Mus musculus Nxf1 Nuclear RNA export factor 1 (entries 1 to 156 of 312)

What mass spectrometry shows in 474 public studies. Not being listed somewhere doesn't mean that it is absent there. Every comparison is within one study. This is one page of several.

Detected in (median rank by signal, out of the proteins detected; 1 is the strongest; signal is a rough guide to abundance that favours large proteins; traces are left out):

activated CD4+ T cells; no. 550 of 4600 (2 studies, 510 to 590)
bone marrow pro/pre-B cells; no. 540 of 4200 (1 study)
induced regulatory T cells; no. 540 of 3800 (1 study)
dentate gyrus granule cell layer; no. 540 of 3700 (1 study)
retinal progenitor cells; no. 670 of 4700 (1 study)
spinal cord neural stem cells; no. 720 of 5400 (1 study)
NSC-34 cells; no. 790 of 6300 (1 study)
Th2 cells; no. 850 of 7200 (2 studies, 140 to 1600)
lymph node T cells; no. 860 of 7000 (1 study)
LLC cells; no. 770 of 5500 (1 study)
ML-1 cells; no. 880 of 7000 (1 study)
neocortex; no. 770 of 5100 (1 study)
embryo head; no. 920 of 7400 (1 study)
anterior presomitic mesoderm; no. 940 of 7500 (1 study)
somites; no. 950 of 7500 (1 study)
posterior presomitic mesoderm; no. 980 of 7400 (1 study)
MEF cells; no. 820 of 5100 (1 study)
preCFU-E bone marrow progenitors; no. 760 of 4400 (1 study)
activated B cells; no. 1000 of 7800 (2 studies, 990 to 1100)
spermatocytes; no. 980 of 7000 (1 study)
B cells; no. 920 of 6000 (3 studies, 790 to 1100)
preMegE bone marrow progenitors; no. 780 of 4200 (1 study)
N9 microglia; no. 980 of 6300 (1 study)
head; no. 940 of 5800 (1 study)
blood progenitor cells; no. 1100 of 8300 (1 study)
KP-1 cells; no. 760 of 3600 (1 study)
B16-F10 cells; no. 1100 of 7400 (1 study)
T cells; no. 1000 of 6100 (3 studies, 830 to 1300)
spleen B cells; no. 980 of 5900 (2 studies, 920 to 1000)
kidney medullary cells; no. 860 of 4200 (1 study)
round spermatids; no. 1000 of 6100 (2 studies, 730 to 1400)
B16 cells; no. 1000 of 5600 (1 study)
J774A.1 cells; no. 1100 of 5900 (1 study)
Ba/F3 cells; no. 980 of 4900 (3 studies, 770 to 1200)
spermatogonia; no. 1100 of 5900 (2 studies)
gastruloids; no. 1000 of 5000 (1 study)
CD4+ T cells; no. 1100 of 6100 (9 studies, middle half 730 to 1400)
glomeruli; no. 1400 of 9700 (1 study)
MutuDC cells; no. 1100 of 6400 (1 study)
neural stem cells; no. 910 of 4000 (3 studies, 820 to 1200)
mIMCD-3 cells; no. 1000 of 5100 (2 studies, 610 to 1400)
primary myoblasts; no. 1000 of 5000 (2 studies, 920 to 1100)
E0771 cells; no. 1100 of 6000 (1 study)
MH22a cells; no. 1200 of 6300 (1 study)
naive CD4+ T cells; no. 880 of 3500 (4 studies, 590 to 1100)
pluripotent stem cells; no. 1300 of 7000 (1 study)
CD8+ T cells; no. 1200 of 6500 (14 studies, middle half 1000 to 1400)
fibroblasts; no. 1200 of 6400 (2 studies, 1000 to 1400)
lineage-negative bone marrow cells; no. 970 of 4000 (1 study)
embryonic stem cells; no. 1100 of 4900 (26 studies, middle half 970 to 1300)
T-cell blasts; no. 1000 of 4100 (1 study)
naive CD8+ T cells; no. 1100 of 4700 (2 studies, 780 to 1400)
Hoxb8-FL cells; no. 820 of 2600 (1 study)
cytotoxic T cells; no. 1300 of 6600 (5 studies, 900 to 1700)
CGR8 cells; no. 1300 of 6000 (1 study)
KPK cells; no. 1000 of 3700 (1 study)
hepatoma cells; no. 1600 of 8600 (1 study)
BMA3.1A7 cells; no. 1300 of 5500 (1 study)
cortical neurons (Mus musculus with West Nile virus); no. 1200 of 4800 (1 study)
thymus; no. 1500 of 7900 (2 studies, 1400 to 1600)
muscle satellite cells; no. 920 of 2700 (1 study)
activated splenocytes; no. 1300 of 5000 (1 study)
MIN6 cells; no. 1700 of 8300 (1 study)
IMG microglial cells; no. 1600 of 7700 (2 studies)
hematopoietic progenitor cells; no. 1500 of 6600 (1 study)
cortical neurons; no. 1400 of 5800 (6 studies, 860 to 3400)
ovary; no. 1600 of 6900 (2 studies, 1200 to 1900)
pre-B cells; no. 1000 of 3000 (2 studies, 960 to 1100)
Neuro-2a cells; no. 1400 of 5200 (4 studies, 1000 to 1500)
LM3 cells; no. 1400 of 5800 (1 study)
forebrain excitatory neurons; no. 1300 of 4700 (1 study)
spinal cord stem cell cultures; no. 1300 of 4900 (1 study)
kidney glomerulus; no. 1800 of 8800 (1 study)
inhibitory forebrain neurons; no. 1200 of 3800 (1 study)
RAW264.7 cells; no. 1400 of 5300 (3 studies, 1300 to 2200)
small cell lung cancer cells; no. 1500 of 5700 (1 study)
NIH-3T3 cells; no. 1400 of 4900 (7 studies, 520 to 2000)
colon epithelium (Mus musculus with Citrobacter rodentium); no. 1600 of 6300 (1 study)
Y1 cells; no. 1200 of 3400 (1 study)
iKras PDAC cells; no. 1500 of 5100 (1 study)
bone marrow monocytes; no. 1300 of 4100 (1 study)
neuroblastoma tumor; no. 1900 of 8200 (2 studies, 1600 to 2200)
liver sinusoidal endothelial cells; no. 1700 of 6500 (1 study)
hepatocytes; no. 1700 of 6600 (3 studies, 1700 to 2300)
mini-oocytes; no. 1700 of 6000 (1 study)
embryonic fibroblasts; no. 1700 of 5900 (22 studies, middle half 1300 to 2000)
fetal liver HSPCs; no. 1300 of 3800 (1 study)
lung fibroblasts; no. 1800 of 7100 (1 study)
hippocampal CA pyramidal cell layer; no. 1300 of 3800 (1 study)
natural killer cells; no. 1500 of 4600 (2 studies, 1200 to 1800)
pancreatic cancer organoids; no. 1600 of 5100 (1 study)
BV-2 cells; no. 1800 of 6200 (3 studies, 1500 to 2600)
glomerular endothelial cells; no. 1400 of 4000 (1 study)
cancer-associated fibroblasts; no. 1700 of 5500 (1 study)
neural retina; no. 1800 of 6200 (2 studies)
muscle stem cells; no. 1800 of 5900 (2 studies, 1600 to 1900)
GT1-7 cells; no. 1500 of 4200 (1 study)
leukemia stem cells; no. 1800 of 6100 (2 studies, 1500 to 2100)
CLU177 cells; no. 1500 of 4100 (1 study)
γδT17 cells; no. 1800 of 6100 (1 study)
blood myeloid cells; no. 1800 of 6000 (1 study)
tenocytes; no. 1800 of 6200 (1 study)
cerebral microvessels; no. 1100 of 2300 (1 study)
alveolar type 2 cells; no. 1400 of 3700 (1 study)
immortalized macrophages; no. 1700 of 4900 (1 study)
mesangial cells; no. 1400 of 3500 (1 study)
colon epithelial cells; no. 1800 of 5800 (4 studies, 1200 to 1900)
liver endothelial cells; no. 1500 of 4100 (1 study)
bEnd.3 cells; no. 1700 of 5300 (2 studies, 1400 to 2100)
tail tendon; no. 1200 of 2300 (1 study)
bone marrow; no. 1900 of 6200 (3 studies, 1700 to 2900)
spinal cord macrophages; no. 2200 of 8400 (1 study)
NCU10K cells; no. 1500 of 3600 (1 study)
testis; no. 2000 of 6600 (6 studies, 900 to 2300)
AML cells; no. 1900 of 5600 (1 study)
immortalized bone marrow-derived macrophages; no. 1700 of 4800 (4 studies, 1400 to 2300)
lung adenocarcinoma cells; no. 1900 of 5500 (1 study)
gastric epithelial cells; no. 1700 of 4400 (1 study)
spleen; no. 2100 of 7000 (10 studies, middle half 1500 to 2400)
intestinal organoids; no. 1700 of 4600 (3 studies, 1400 to 1900)
preosteoclasts; no. 1900 of 5600 (1 study)
microglia; no. 2000 of 6000 (9 studies, middle half 1700 to 2500)
Pfa1 cells; no. 1600 of 4100 (1 study)
Hepa 1-6 cells; no. 2000 of 6100 (2 studies, 1800 to 2200)
lung neutrophils; no. 1600 of 4000 (2 studies, 1400 to 1900)
RAW264.7 cells (Mus musculus with Streptococcus suis); no. 1400 of 2800 (1 study)
Paneth cells; no. 1800 of 4600 (1 study)
cortical GFP-negative cells; no. 1700 of 3900 (2 studies, 1500 to 1800)
cortical astrocytes; no. 2100 of 6500 (1 study)
left atrium; no. 2000 of 5500 (1 study)
marginal zone B cells; no. 1900 of 4900 (1 study)
splenic marginal zone B cells; no. 1900 of 4900 (1 study)
blood basophils; no. 1600 of 3700 (1 study)
right ventricle; no. 1900 of 5100 (1 study)
splenic CD4+ T cells; no. 1100 of 1700 (1 study)
paw skin; no. 2300 of 6900 (2 studies, 2100 to 2400)
retina; no. 1800 of 4500 (11 studies, middle half 1200 to 2200)
Paneth cells (Mus musculus with Salmonella enterica); no. 1900 of 4600 (1 study)
blastocyst; no. 1800 of 4300 (4 studies, 1200 to 2500)
Hoxb8 progenitor cells; no. 1900 of 4800 (1 study)
Th17 cells; no. 1900 of 4600 (2 studies, 1100 to 2700)
CT26 cells; no. 1300 of 2100 (1 study)
podocytes; no. 2100 of 5500 (2 studies, 1700 to 2500)
AML12 cells; no. 1800 of 4100 (3 studies, 1100 to 2100)
cardiac outflow tract; no. 2300 of 6200 (1 study)
Pfa1 embryonic fibroblasts; no. 1300 of 1900 (1 study)
embryo; no. 2100 of 5400 (2 studies, 960 to 3300)
back skin; no. 1800 of 3600 (1 study)
peritoneal mast cells; no. 2000 of 4700 (1 study)
lung tumor; no. 2100 of 5000 (2 studies, 1400 to 2700)
lung tumor-derived cells; no. 1300 of 1800 (1 study)
embryonic cerebral cortex; no. 2300 of 6200 (2 studies, 2200 to 2400)
peritoneal exudate cells; no. 2000 of 4700 (1 study)
glomerulus; no. 2100 of 5100 (4 studies, 1400 to 2800)
bone marrow neutrophils; no. 1900 of 3800 (2 studies, 1400 to 2300)
stomach; no. 2600 of 7700 (3 studies, 2400 to 4000)